# Whole-cell proteome of human HEK293T cells transfected with an empty vector (1 to 399 of 3198)

HEK293T is a human embryonic kidney-derived cell line that carries the SV40 large T antigen and is widely used for transfection experiments. These cells were transfected with an empty expression vector, as the control for cells overexpressing the ER mannosidase EDEM1. EDEM1 helps route misfolded glycoproteins from the endoplasmic reticulum to ER-associated degradation. Total cell extracts were digested in solution and analysed by label-free mass spectrometry.

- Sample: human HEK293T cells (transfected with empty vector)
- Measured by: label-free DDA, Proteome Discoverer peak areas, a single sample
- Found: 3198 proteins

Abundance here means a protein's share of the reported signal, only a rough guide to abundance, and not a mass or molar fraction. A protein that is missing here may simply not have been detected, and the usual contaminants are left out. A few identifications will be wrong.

- H4C1: 2.5%
- H2AC20: 2.2%
- H2AC4: 2.1%
- H2BC5: 1.9%
- EEF1A1: 1.9%
- H2BC26: 1.7%
- H2BC11: 1.7%
- ACTB: 1.6%
- H2AX: 1.5%
- TUBB: 1.5%
- TUBB2A: 1.5%
- ACTBL2: 1.4%
- TUBB4B: 1.4%
- H2AC21: 1.3%
- H2AZ1: 1.2%
- H3C1: 1.2%
- HSPA1A: 1.1%
- HSPA8: 0.96%
- ENO1: 0.95%
- GAPDH: 0.94%
- H1-4: 0.91%
- PPIA: 0.87%
- TUBA1A: 0.83%
- TUBB3: 0.74%
- NPM1: 0.72%
- TUBB6: 0.68%
- CKB: 0.66%
- HSP90AB1: 0.65%
- TUBA4A: 0.61%
- HSPA5: 0.55%
- PKM: 0.51%
- ALDOA: 0.51%
- HNRNPA2B1: 0.48%
- RPS27A: 0.46%
- NME2: 0.46%
- HNRNPU: 0.45%
- NME1: 0.45%
- TPI1: 0.45%
- HNRNPA1: 0.39%
- PRDX1: 0.37%
- NME2P1: 0.37%
- HNRNPK: 0.36%
- MIF: 0.35%
- PFN1: 0.34%
- HSPD1: 0.34%
- VIM: 0.34%
- RAN: 0.33%
- HSP90AB3P: 0.32%
- PRDX2: 0.31%
- YWHAZ: 0.3%
- ATP5F1B: 0.3%
- PGAM1: 0.29%
- ENO3: 0.28%
- SET: 0.28%
- HNRNPD: 0.28%
- NCL: 0.28%
- PGK1: 0.27%
- CFL1: 0.27%
- TRAP1: 0.27%
- HNRNPC: 0.26%
- EIF4A1: 0.26%
- HMGB1: 0.23%
- EIF4A2: 0.23%
- LDHB: 0.23%
- EIF4A3: 0.23%
- GSTP1: 0.22%
- HNRNPM: 0.21%
- EEF2: 0.21%
- SRSF3: 0.2%
- EEF1G: 0.2%
- HNRNPH1: 0.2%
- MDH2: 0.2%
- RPLP1: 0.2%
- RPSA: 0.19%
- YWHAQ: 0.18%
- HNRNPL: 0.18%
- YWHAE: 0.18%
- NAP1L1: 0.18%
- KIF20B: 0.18%
- HNRNPH2: 0.18%
- YWHAG: 0.18%
- ATP5F1A: 0.17%
- PA2G4: 0.17%
- CFL2: 0.17%
- HNRNPA1L2: 0.17%
- RPLP2: 0.17%
- HNRNPDL: 0.17%
- RPL22: 0.16%
- SFPQ: 0.16%
- YWHAB: 0.16%
- RPL7A: 0.16%
- XRCC6: 0.16%
- HSPE1: 0.16%
- YWHAH: 0.16%
- PHGDH: 0.16%
- PARP1: 0.15%
- PDIA3: 0.15%
- UBA1: 0.15%
- CCT3: 0.15%
- HSP90B1: 0.15%
- RPS3: 0.15%
- EEF1B2: 0.15%
- CCT8: 0.14%
- PCBP2: 0.14%
- RANBP1: 0.14%
- HNRNPAB: 0.13%
- RPS2: 0.13%
- HNRNPA1L3: 0.13%
- PEBP1: 0.13%
- DDX39B: 0.13%
- TAGLN2: 0.13%
- CCT6A: 0.13%
- RPL5: 0.13%
- VDAC1: 0.13%
- PLS3: 0.13%
- PTBP1: 0.13%
- EEF1D: 0.12%
- VDAC2: 0.12%
- PCBP1: 0.12%
- MATR3: 0.12%
- HNRNPA3: 0.12%
- PRDX6: 0.12%
- STIP1: 0.12%
- ALDOC: 0.12%
- LDHA: 0.12%
- KHSRP: 0.12%
- HSPA9: 0.12%
- TXN: 0.12%
- SOD1: 0.12%
- HNRNPF: 0.12%
- MYL6: 0.12%
- MDH1: 0.11%
- RPS8: 0.11%
- NONO: 0.11%
- CCT2: 0.11%
- PDIA4: 0.11%
- EIF5A: 0.11%
- RBMX: 0.11%
- DDX5: 0.11%
- PABPC1: 0.11%
- CALR: 0.11%
- RPLP0: 0.11%
- PRDX4: 0.11%
- CCT7: 0.11%
- RPS7: 0.1%
- CCT4: 0.1%
- PCMT1: 0.1%
- DDX17: 0.1%
- PCBP3: 0.1%
- NEFM: 0.1%
- SYNCRIP: 0.1%
- RPS25: 0.1%
- SUB1: 0.1%
- INA: 0.1%
- RPL3: 0.1%
- ANP32A: 0.1%
- RPL11: 0.099%
- CACYBP: 0.098%
- FUS: 0.098%
- DHX9: 0.097%
- RPS18: 0.097%
- PABPC4: 0.096%
- AK2: 0.096%
- RPS19: 0.096%
- PPA1: 0.095%
- NEFH: 0.095%
- PPIB: 0.094%
- TKT: 0.094%
- GLO1: 0.094%
- GPI: 0.094%
- ILF3: 0.093%
- TPT1: 0.093%
- SRSF7: 0.092%
- HNRNPR: 0.092%
- MYL6B: 0.092%
- SNRPD3: 0.092%
- SUMO2: 0.091%
- PHB2: 0.091%
- CA2: 0.091%
- PDIA6: 0.09%
- RPL7: 0.089%
- RPL12: 0.089%
- RPS3A: 0.088%
- RPL27A: 0.088%
- RPL23: 0.087%
- RPL18: 0.086%
- RPL8: 0.085%
- RPL6: 0.082%
- DDX3X: 0.081%
- CCT5: 0.081%
- RPL23A: 0.081%
- RPL4: 0.08%
- ANXA5: 0.08%
- RPS6: 0.08%
- C1QBP: 0.08%
- RPL21: 0.079%
- SRSF2: 0.079%
- YARS1: 0.078%
- CANX: 0.078%
- TBCA: 0.077%
- GDI2: 0.077%
- DDX39A: 0.077%
- RPL27: 0.076%
- NACA: 0.075%
- FKBP4: 0.075%
- VCP: 0.075%
- IGF2BP1: 0.075%
- UCHL1: 0.074%
- RPS14: 0.074%
- PARK7: 0.074%
- SSB: 0.073%
- CBX3: 0.072%
- G3BP1: 0.072%
- RPL14: 0.072%
- BACE1: 0.071%
- TCP1: 0.071%
- ST13: 0.071%
- NAP1L4: 0.071%
- COX5A: 0.07%
- PRDX3: 0.07%
- RPL24: 0.07%
- XRCC5: 0.07%
- RPL31: 0.069%
- SLC25A5: 0.069%
- PSMA5: 0.068%
- RPS17: 0.068%
- PRKCSH: 0.068%
- EZR: 0.068%
- SSBP1: 0.067%
- RPL26: 0.067%
- ENO2: 0.067%
- FUBP1: 0.067%
- KHDRBS1: 0.067%
- MACROH2A1: 0.067%
- SRSF6: 0.067%
- P4HB: 0.066%
- YBX1: 0.066%
- GDI1: 0.066%
- LMNB1: 0.065%
- RPS10: 0.065%
- SRSF1: 0.065%
- HINT1: 0.065%
- RPL10A: 0.064%
- SNRPGP15: 0.064%
- RPS11: 0.063%
- RPS4X: 0.063%
- AIFM1: 0.063%
- MSN: 0.062%
- RDX: 0.062%
- FLNA: 0.062%
- RPL17: 0.062%
- RPS16: 0.062%
- SNRPD2: 0.061%
- CALM1: 0.061%
- HMGB2: 0.061%
- CSTB: 0.061%
- GANAB: 0.061%
- AHCY: 0.06%
- ETFA: 0.06%
- PCNA: 0.06%
- ERH: 0.06%
- RPL13: 0.06%
- DDX21: 0.06%
- ARHGDIA: 0.06%
- RPL10: 0.06%
- RPL35: 0.06%
- SNRPE: 0.06%
- RPL15: 0.06%
- PLS1: 0.06%
- PHB1: 0.06%
- RPS13: 0.06%
- TPM3: 0.059%
- TUFM: 0.059%
- RPL30: 0.058%
- TRIM28: 0.058%
- PSAT1: 0.058%
- RTCB: 0.058%
- FASN: 0.058%
- IMPDH2: 0.058%
- RCC1: 0.058%
- CLIC1: 0.057%
- HSPA4: 0.057%
- RPL29: 0.057%
- MRPL12: 0.057%
- RPS29: 0.057%
- GOT2: 0.057%
- RPS20: 0.057%
- SRSF5: 0.057%
- CKMT1A: 0.057%
- ACAT2: 0.056%
- CAPZA1: 0.056%
- NUDC: 0.056%
- BTF3: 0.056%
- KPNB1: 0.055%
- RPS9: 0.055%
- AMOT: 0.055%
- TPM4: 0.055%
- RPL13A: 0.054%
- XPNPEP3: 0.054%
- HSPH1: 0.054%
- CS: 0.054%
- MTHFD1: 0.054%
- ACTN4: 0.053%
- PSMA7: 0.053%
- SLC25A6: 0.053%
- SRSF8: 0.053%
- PUF60: 0.053%
- ALYREF: 0.053%
- ATIC: 0.052%
- SF3B2: 0.052%
- PGRMC1: 0.051%
- RAB35: 0.051%
- NASP: 0.051%
- VCL: 0.051%
- ALDH18A1: 0.051%
- RUVBL1: 0.051%
- PSMA1: 0.051%
- SNRPB: 0.05%
- ATP5PO: 0.05%
- HMGB3: 0.05%
- ETFB: 0.05%
- LRRC59: 0.049%
- TALDO1: 0.049%
- RPS26: 0.049%
- PPP2R1A: 0.049%
- CLTC: 0.048%
- SRSF4: 0.048%
- ACLY: 0.048%
- PAICS: 0.048%
- SNRPD1: 0.048%
- TMF1: 0.048%
- CDV3: 0.048%
- PSMA6: 0.047%
- GART: 0.047%
- UBE2N: 0.047%
- ANP32B: 0.047%
- GBF1: 0.046%
- SND1: 0.046%
- RPS12: 0.046%
- RPL19: 0.046%
- MYH9: 0.046%
- ELAVL1: 0.046%
- EIF4G1: 0.046%
- PYGL: 0.046%
- BANF1: 0.045%
- STOML2: 0.045%
- SUPT16H: 0.045%
- U2AF2: 0.045%
- RUVBL2: 0.045%
- RPS5: 0.045%
- RBM8A: 0.045%
- RPS28: 0.044%
- EIF3D: 0.044%
- RPL35A: 0.044%
- HSD17B10: 0.044%
- ACTN1: 0.044%
- AKR1B1: 0.043%
- HDGF: 0.043%
- RAB1B: 0.043%
- RAB1A: 0.043%
- SLC25A4: 0.043%
- HPRT1: 0.042%
- DBI: 0.042%
- PSMA2: 0.042%
- RPA3: 0.042%
- ATP5PD: 0.042%
- RACK1: 0.042%
- GLUD1: 0.042%
- CUTA: 0.042%
- SNRNP70: 0.041%
- RPL9: 0.041%
- PGD: 0.041%
- HSP90B2P: 0.041%
- RAB10: 0.041%
- IGF2BP3: 0.041%
- MAPRE1: 0.041%
- PRPF19: 0.041%
- PDHB: 0.04%
- RPS21: 0.04%
- PDCD5: 0.04%
- NOP2: 0.04%
- HADH: 0.039%
- UBQLN1: 0.039%
- ERP29: 0.039%
- NANS: 0.039%
- ESD: 0.039%
- GMPS: 0.038%
- HNRNPA0: 0.038%
- KPNA2: 0.038%
- SF1: 0.038%
- RBM39: 0.038%
- EIF6: 0.038%
- COPA: 0.037%
- ATP1A1: 0.037%
- HERC1: 0.037%
- TOMM22: 0.037%
- ANXA2: 0.037%
- SNRPF: 0.037%
- SERPINH1: 0.037%

Core histones dominate the top of the list, together with elongation factor 1-alpha, cytoplasmic actin, tubulins, HSP70 family chaperones and glycolytic enzymes, as is typical for a whole-cell lysate of a fast-growing line. The ER chaperone BiP (HSPA5) ranks among the more abundant proteins. The neuronal-type proteins TUBB3 and CKB are also prominent, which fits the neuronal features known for HEK293-derived cells. Values are each protein's share of the total signal in the sample, not absolute amounts.